NUDT5 ADP-sugar pyrophosphatase, Homo sapiens (entries 1 to 274 of 1096)

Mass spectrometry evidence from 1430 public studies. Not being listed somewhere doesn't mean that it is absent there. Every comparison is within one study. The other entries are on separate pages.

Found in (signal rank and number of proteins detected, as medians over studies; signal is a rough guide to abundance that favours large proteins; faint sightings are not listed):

- 2-cell embryo: no. 110 of 6100 (1 study)
- germinal vesicle oocytes: no. 130 of 6000 (1 study)
- ES-2 cells: no. 190 of 4800 (1 study)
- mammary xenograft tumor (Homo sapiens with Mus musculus): no. 290 of 8100 (1 study)
- OPM-2 cells: no. 320 of 8100 (1 study)
- telencephalic organoids: no. 280 of 5900 (1 study)
- A2780 cells: no. 310 of 6100 (4 studies, 230 to 630)
- thyroid: no. 180 of 1900 (1 study)
- CaOV3 cells: no. 310 of 5000 (1 study)
- NCI-H660 cells: no. 430 of 9500 (1 study)
- HMEC-1 cells: no. 260 of 3300 (1 study)
- KURAMOCHI cells: no. 330 of 5100 (1 study)
- SK-MEL-239 cells: no. 340 of 4700 (1 study)
- LP-1 cells: no. 450 of 8100 (1 study)
- sweat: no. 160 of 920 (2 studies, 150 to 160)
- HMy2.C1R cells: no. 470 of 7700 (1 study)
- mammary epithelial and breast cancer cell lines: no. 360 of 4300 (1 study)
- HCC1937 cells: no. 350 of 4100 (1 study)
- NLF cells: no. 340 of 3600 (1 study)
- microglia: no. 480 of 7200 (1 study)
- MDA-MB-415 cells: no. 370 of 4000 (1 study)
- SNU-475 cells: no. 190 of 1000 (1 study)
- SW1990 cells: no. 490 of 7000 (1 study)
- OVSAHO cells: no. 440 of 5000 (1 study)
- stratum corneum: no. 370 of 3500 (1 study)
- BeWo b30 cells: no. 390 of 4000 (1 study)
- HEK293T cells (Homo sapiens with Severe acute respiratory syndrome coronavirus 2): no. 460 of 5200 (1 study)
- COR-L24 cells: no. 580 of 8500 (1 study)
- Flp-In 293 cells: no. 570 of 7700 (1 study)
- leukemic stem/progenitor cells: no. 580 of 7800 (1 study)
- Jurkat cells: no. 500 of 5600 (19 studies, middle half 420 to 620)
- MV4-11 cells: no. 530 of 6300 (6 studies, 310 to 830)
- hCMEC/D3 cells: no. 510 of 5500 (2 studies, 490 to 520)
- C3A cells: no. 410 of 3400 (1 study)
- KM12L4a cells: no. 520 of 5600 (1 study)
- double-positive cells: no. 540 of 5800 (1 study)
- IGROV1 cells: no. 510 of 5200 (1 study)
- ME-1 cells: no. 540 of 5800 (1 study)
- B-ALL cells: no. 310 of 1800 (1 study)
- renal proximal tubular epithelial cells: no. 620 of 7500 (1 study)
- DU145 cells: no. 570 of 6200 (2 studies, 430 to 710)
- renal proximal tubular epithelial cells (Homo sapiens with BK polyomavirus): no. 630 of 7500 (1 study)
- HGEK-16 gingival keratinocytes (Homo sapiens with Aggregatibacter actinomycetemcomitans): no. 420 of 3300 (1 study)
- SK-N-BE(2) cells: no. 590 of 6600 (2 studies, 330 to 860)
- HGEK-16 gingival keratinocytes (Homo sapiens with Aggregatibacter aphrophilus): no. 420 of 3300 (1 study)
- AMO-1 cells: no. 470 of 3900 (2 studies, 360 to 580)
- neural stem cells: no. 690 of 8400 (2 studies, 650 to 720)
- colon cancer cells: no. 590 of 6100 (1 study)
- MFM223 and MDA-MB-231 cells: no. 620 of 6900 (1 study)
- pancreatic cancer cell lines: no. 450 of 3500 (1 study)
- H4 neuroglioma cells: no. 450 of 3500 (1 study)
- intrahepatic cholangiocarcinoma cell lines: no. 390 of 2700 (1 study)
- MD55A3 cells: no. 670 of 7700 (1 study)
- lentoid bodies: no. 720 of 8700 (1 study)
- NCI-H2030 cells: no. 580 of 5600 (2 studies, 410 to 760)
- HGEK-16 gingival keratinocytes (Homo sapiens with Aggregatibacter aphrophilus with Aggregatibacter actinomycetemcomitans): no. 450 of 3300 (1 study)
- HPB-ALL cells: no. 450 of 3200 (1 study)
- HEL92.1.7 cells: no. 600 of 5800 (1 study)
- iPSC-derived cardiomyocyte differentiation culture: no. 520 of 4400 (1 study)
- EGI-1 cells: no. 600 of 5800 (1 study)
- HEK293 Flp-In cells: no. 740 of 8400 (1 study)
- iPSC-derived myoblasts: no. 610 of 5700 (1 study)
- T-REx-293 cells: no. 690 of 7100 (2 studies, 620 to 750)
- KG-1a cells: no. 640 of 6000 (1 study)
- blastocyst: no. 620 of 5800 (1 study)
- SUP-T1 cells: no. 430 of 2700 (2 studies, 350 to 520)
- THP-1 macrophages (Homo sapiens with Vaccinia virus): no. 700 of 7200 (1 study)
- RKO cells: no. 600 of 5200 (9 studies, middle half 380 to 1100)
- A431/CCKBR cells: no. 500 of 3500 (1 study)
- EOL-1 cells: no. 640 of 5900 (1 study)
- NCI-H1568 cells: no. 710 of 7200 (1 study)
- LS174T cells: no. 580 of 4700 (2 studies, 540 to 620)
- mobilized peripheral blood CD34+ cells: no. 770 of 8300 (1 study)
- AC16 cells: no. 680 of 6500 (2 studies, 540 to 830)
- Ramos cells: no. 570 of 4500 (5 studies, 400 to 730)
- lymph node: no. 380 of 2000 (1 study)
- HD-MB03 cells: no. 560 of 4300 (2 studies, 380 to 740)
- primary hepatocytes: no. 600 of 4900 (3 studies, 540 to 820)
- cholangiocytes: no. 750 of 7500 (1 study)
- LOUCY cells: no. 520 of 3600 (1 study)
- MDA-MB-436 cells: no. 350 of 1600 (1 study)
- Kasumi-1 cells: no. 580 of 4500 (3 studies, 480 to 590)
- T47D cells: no. 570 of 4300 (8 studies, middle half 440 to 1000)
- cardiac organoids: no. 630 of 5200 (2 studies, 320 to 940)
- Panc 10.05 cells: no. 650 of 5500 (1 study)
- Caki-2 cells: no. 400 of 2100 (2 studies, 270 to 540)
- MNT-1 cells: no. 670 of 5800 (2 studies, 410 to 930)
- OCI-AML5 cells: no. 680 of 5900 (1 study)
- TEX cells: no. 730 of 6800 (1 study)
- urothelial cells: no. 770 of 7500 (1 study)
- SNU-387 cells: no. 710 of 6300 (2 studies, 630 to 790)
- jejunal enteroids: no. 730 of 6700 (1 study)
- HEK293 cells: no. 650 of 5300 (54 studies, middle half 560 to 900)
- C1R cells: no. 430 of 2200 (1 study)
- KG-1 cells: no. 700 of 6000 (1 study)
- K562 cells: no. 700 of 5900 (23 studies, middle half 610 to 850)
- AsPC-1 cells: no. 570 of 4000 (3 studies, 280 to 2100)
- SK-N-BE(2)-C cells: no. 630 of 4700 (1 study)
- H1792 cells: no. 490 of 2900 (1 study)
- myotubes: no. 540 of 3500 (2 studies, 500 to 580)
- iPSC-derived dopaminergic neurons: no. 880 of 8800 (1 study)
- skin organoid epidermis: no. 790 of 7100 (1 study)
- JeKo-1 cells: no. 700 of 5500 (1 study)
- BT40 cells: no. 640 of 4600 (1 study)
- RS4;11 cells: no. 720 of 5800 (1 study)
- urothelial cells (Homo sapiens with BK polyomavirus): no. 820 of 7500 (1 study)
- lens: no. 280 of 880 (2 studies, 250 to 320)
- QBI-293 cells: no. 790 of 7000 (1 study)
- choroid plexus organoids: no. 760 of 6300 (1 study)
- ALL-SIL cells: no. 550 of 3300 (1 study)
- prostate cancer organoids: no. 810 of 7100 (1 study)
- Huh1 cells: no. 740 of 5900 (2 studies, 390 to 1100)
- SU-DIPGXIII cells: no. 490 of 2600 (1 study)
- A431 cells: no. 760 of 6200 (4 studies, 340 to 1600)
- ACH-3P cells: no. 490 of 2600 (1 study)
- 1321N1 cells: no. 1000 of 11000 (1 study)
- skin epidermis: no. 150 of 240 (1 study)
- HFFF2 cells (Homo sapiens with Human betaherpesvirus 5): no. 800 of 6800 (1 study)
- MEG-01 cells: no. 830 of 7300 (2 studies, 600 to 1100)
- NT2 cells: no. 760 of 6100 (2 studies, 700 to 810)
- SGBS preadipocytes: no. 500 of 2600 (1 study)
- SaOS-2 cells: no. 710 of 5400 (2 studies, 590 to 840)
- triple-negative breast cancer cells: no. 460 of 2300 (1 study)
- ChiPS4 cells: no. 600 of 3900 (1 study)
- HEK293T cells: no. 700 of 5100 (48 studies, middle half 520 to 990)
- H1299 cells: no. 850 of 7300 (3 studies, 770 to 1100)
- bronchoalveolar lavage fluid: no. 440 of 2000 (3 studies, 360 to 1300)
- colorectal cancer organoids: no. 670 of 4600 (4 studies, 220 to 1200)
- trophectoderm-like cells: no. 920 of 8600 (1 study)
- SD-1 cells: no. 750 of 5700 (1 study)
- HGEK-16 gingival keratinocytes: no. 560 of 3100 (1 study)
- differentiated neurons: no. 570 of 3200 (1 study)
- N/TERT keratinocytes: no. 690 of 4700 (1 study)
- AC16 cells (Homo sapiens with Severe acute respiratory syndrome coronavirus 2): no. 670 of 4400 (1 study)
- HEK293A cells: no. 670 of 4400 (1 study)
- SH-SY5Y cells: no. 860 of 7100 (15 studies, middle half 590 to 970)
- THP-1 macrophages: no. 640 of 4000 (10 studies, middle half 510 to 1100)
- SK-MEL-2 cells: no. 830 of 6600 (1 study)
- PSN1 cells: no. 960 of 8900 (1 study)
- HepG2 cells: no. 780 of 5800 (21 studies, middle half 650 to 1100)
- UT-7 cells: no. 790 of 5900 (1 study)
- MRC-5 cells: no. 610 of 3500 (1 study)
- A673 cells: no. 790 of 5900 (2 studies, 700 to 890)
- LS180 cells: no. 1100 of 11000 (1 study)
- HSB-2 cells: no. 600 of 3300 (1 study)
- brainstem organoids: no. 570 of 3000 (1 study)
- HCT116 cells: no. 740 of 5100 (34 studies, middle half 650 to 940)
- SET-2 cells: no. 800 of 5900 (1 study)
- MM.1S cells: no. 790 of 5600 (8 studies, middle half 570 to 1200)
- OCI-AML2 cells: no. 760 of 5200 (2 studies, 560 to 960)
- SNU-C5 cells (Homo sapiens with Escherichia coli): no. 1000 of 9100 (1 study)
- KARPAS-45 cells: no. 610 of 3400 (1 study)
- neurons: no. 800 of 5800 (1 study)
- MIA PaCa-2 cells: no. 760 of 5100 (13 studies, middle half 610 to 1200)
- cultured adipocytes: no. 820 of 6000 (1 study)
- vagina (microbial community with Homo sapiens): no. 240 of 520 (1 study)
- HUVEC: no. 840 of 6300 (6 studies, 590 to 1200)
- A549 cells: no. 830 of 6200 (29 studies, middle half 710 to 1000)
- iPSC-derived microglia: no. 740 of 4800 (4 studies, 680 to 1300)
- NB1 cells: no. 970 of 8300 (2 studies, 880 to 1100)
- tumor interstitial fluid: no. 510 of 2200 (1 study)
- neuroepithelial stem cells: no. 610 of 3200 (1 study)
- patient-derived glioblastoma cells: no. 680 of 4100 (1 study)
- BLM cells: no. 940 of 7700 (1 study)
- HFFF2 cells: no. 880 of 6700 (1 study)
- SK-OV-3 cells: no. 680 of 3900 (5 studies, 410 to 1100)
- medulloblastoma tumor: no. 980 of 8300 (1 study)
- epidermis of skin equivalent: no. 660 of 3700 (1 study)
- SKOV3-IP1 cells: no. 860 of 6300 (1 study)
- urothelial tumor cells: no. 660 of 3700 (1 study)
- HT-29 cells: no. 920 of 7100 (6 studies, 590 to 1800)
- OCI cells: no. 580 of 2900 (1 study)
- A549 cells (Homo sapiens with Influenza A virus): no. 910 of 7100 (4 studies, 740 to 2100)
- HT-1080 cells: no. 770 of 5000 (5 studies, 260 to 2200)
- SNU-C5 cells: no. 970 of 8000 (1 study)
- THP-1 cells (Homo sapiens with Mycobacterium marinum): no. 600 of 3100 (1 study)
- MDA-MB-468 cells: no. 820 of 5600 (5 studies, 690 to 2100)
- CD8+ T cell clones: no. 580 of 2800 (1 study)
- NCI-H838 cells: no. 610 of 3100 (1 study)
- DLD-1 cells: no. 710 of 4200 (8 studies, middle half 600 to 840)
- ECRF24 cells: no. 640 of 3300 (1 study)
- BE(2)-C cells: no. 820 of 5400 (2 studies, 730 to 920)
- NT2-D1 cells: no. 770 of 4800 (1 study)
- OVCAR-8 cells: no. 870 of 6000 (3 studies, 500 to 2000)
- OV81.2 cells: no. 950 of 7200 (1 study)
- SK-N-SH cells (Homo sapiens with Severe acute respiratory syndrome coronavirus 2): no. 770 of 4600 (1 study)
- HaCaT cells (Homo sapiens with Human alphaherpesvirus 1): no. 860 of 5800 (1 study)
- Patu-T cells: no. 590 of 2800 (1 study)
- medulloblastoma: no. 990 of 7700 (2 studies, 950 to 1000)
- SW620 cells: no. 810 of 5000 (6 studies, 560 to 1800)
- neural progenitor cells: no. 720 of 4000 (6 studies, 390 to 1100)
- pancreatic ductal adenocarcinoma xenograft (Homo sapiens with Mus musculus): no. 600 of 2800 (1 study)
- LGG275 astrocytoma cells: no. 840 of 5300 (1 study)
- U2OS cells: no. 810 of 5000 (19 studies, middle half 720 to 910)
- DAOY cells: no. 880 of 5900 (2 studies, 850 to 920)
- A549 cells (Homo sapiens with Influenza B virus): no. 840 of 5300 (1 study)
- urothelial tumoroids: no. 710 of 3800 (1 study)
- RPMI-8226 cells: no. 800 of 4900 (3 studies, 550 to 1000)
- blood: no. 310 of 710 (1 study)
- PEER cells: no. 670 of 3400 (1 study)
- VL-17A cells: no. 900 of 6100 (1 study)
- MKL-1 cells (Homo sapiens with Merkel cell polyomavirus): no. 720 of 3900 (1 study)
- HAP1 cells: no. 970 of 7000 (12 studies, middle half 670 to 1300)
- liver metastasis: no. 970 of 7000 (1 study)
- ovarian clear cell carcinoma cells: no. 910 of 6100 (1 study)
- EA.hy926 cells: no. 1000 of 7900 (2 studies, 880 to 1200)
- brainstem: no. 740 of 4000 (1 study)
- SK-N-BE(2) cells (Homo sapiens with Human alphaherpesvirus 3): no. 880 of 5600 (1 study)
- pancreatic stellate cells: no. 600 of 2600 (2 studies)
- cerebral organoids: no. 870 of 5400 (9 studies, middle half 480 to 1000)
- HK-2 cells (Homo sapiens with Severe acute respiratory syndrome coronavirus 2): no. 780 of 4300 (1 study)
- H9 embryonic stem cells: no. 800 of 4600 (1 study)
- red blood cells: no. 340 of 840 (3 studies, 310 to 530)
- OECM-1 cells: no. 970 of 6700 (1 study)
- Caco-2 cells: no. 800 of 4500 (7 studies, 320 to 2200)
- hepatocyte spheroids: no. 670 of 3200 (3 studies, 580 to 860)
- embryonic stem cells: no. 1000 of 7100 (6 studies, 490 to 1600)
- HBEC3-KT cells: no. 810 of 4600 (1 study)
- fibroblasts (Homo sapiens with human cytomegalovirus): no. 970 of 6600 (1 study)
- aortic smooth muscle cells: no. 870 of 5300 (1 study)
- JSQ-3 cells: no. 680 of 3300 (1 study)
- HFFF-TERT fibroblasts (Homo sapiens with Vaccinia virus): no. 1000 of 6900 (2 studies, 510 to 1500)
- synovial fibroblasts: no. 770 of 4100 (2 studies, 570 to 960)
- LN-229 cells: no. 640 of 2900 (1 study)
- neuroblastoma cells: no. 620 of 2700 (2 studies, 170 to 1100)
- brain microvascular endothelial cells: no. 840 of 4900 (5 studies, 680 to 900)
- MDA-MB-231 cells: no. 790 of 4300 (38 studies, middle half 620 to 1200)
- HFFF-TERT fibroblasts: no. 1000 of 6900 (2 studies, 450 to 1500)
- WaGa cells (Homo sapiens with Merkel cell polyomavirus): no. 780 of 4200 (1 study)
- ML-2 cells: no. 920 of 5800 (1 study)
- memory T cells: no. 900 of 5500 (1 study)
- cardiac endothelial cells: no. 1100 of 8400 (1 study)
- NBL-S cells: no. 750 of 3900 (1 study)
- LUHMES cells: no. 830 of 4700 (2 studies, 780 to 880)
- 143B cells: no. 820 of 4500 (1 study)
- CD4+ T cells: no. 880 of 5200 (4 studies, 500 to 3600)
- PeTa cells: no. 740 of 3700 (1 study)
- MCF7 cells: no. 800 of 4200 (35 studies, middle half 580 to 1200)
- A-498 cells: no. 900 of 5300 (2 studies, 630 to 1200)
- osteosarcoma cells: no. 1000 of 7100 (1 study)
- SW48 cells: no. 720 of 3400 (1 study)
- tumor pericytes: no. 930 of 5600 (1 study)
- SW1463 cells: no. 1200 of 8600 (1 study)
- cultured cancer cells: no. 1100 of 8300 (1 study)
- T cells: no. 760 of 3700 (7 studies, 280 to 1300)
- colon organoids: no. 720 of 3300 (3 studies, 540 to 1500)
- dermal lymphatic endothelial cells: no. 850 of 4600 (1 study)
- A549-ACE2 cells (Homo sapiens with Severe acute respiratory syndrome coronavirus 2): no. 940 of 5700 (3 studies, 620 to 1000)
- BT-549 cells: no. 960 of 5900 (4 studies, 680 to 1800)
- induced pluripotent stem cells: no. 1000 of 7000 (20 studies, middle half 930 to 1200)
- A375R cells: no. 940 of 5600 (1 study)
- ACHN cells: no. 730 of 3400 (1 study)
- brain endothelial cells: no. 1200 of 8500 (1 study)
- iPSC-derived macrophages: no. 840 of 4500 (4 studies, 220 to 2000)
- MOLM-13 cells: no. 870 of 4800 (4 studies, 190 to 1400)
- giant cell tumor of bone cells: no. 1100 of 7000 (1 study)
- peripheral blood leukocytes: no. 800 of 4100 (1 study)
- iPSC-derived midbrain dopaminergic neurons: no. 1000 of 6800 (2 studies, 780 to 1300)
- organotypic epidermis: no. 1000 of 6700 (1 study)
- A549-ACE2 cells (Homo sapiens with Severe acute respiratory syndrome-related coronavirus): no. 960 of 5700 (1 study)
- intracranial artery: no. 260 of 420 (1 study)
- A549 cells (Homo sapiens with Severe acute respiratory syndrome coronavirus 2): no. 810 of 4100 (4 studies, 550 to 1000)
- A549-ACE2 cells: no. 960 of 5700 (3 studies, 620 to 1100)
- MOLT-16 cells: no. 740 of 3400 (1 study)
- HCC38 cells: no. 400 of 960 (1 study)
- chronic lymphocytic leukemia cells: no. 790 of 3800 (3 studies, 640 to 810)
- tear fluid: no. 660 of 2700 (6 studies, 600 to 1100)
- gingival crevicular fluid (Homo sapiens with microbial community): no. 640 of 2500 (1 study)
- CD4+ CAR-T cells: no. 920 of 5100 (1 study)
- diffuse intrinsic pontine glioma cells: no. 660 of 2600 (1 study)
- CHLA-266 cells: no. 670 of 2700 (1 study)
- hepatocytes: no. 770 of 3500 (7 studies, 510 to 1900)
- endothelial colony forming cells: no. 1200 of 8300 (1 study)
- U1 cells (Homo sapiens with Human immunodeficiency virus 1): no. 1000 of 6400 (1 study)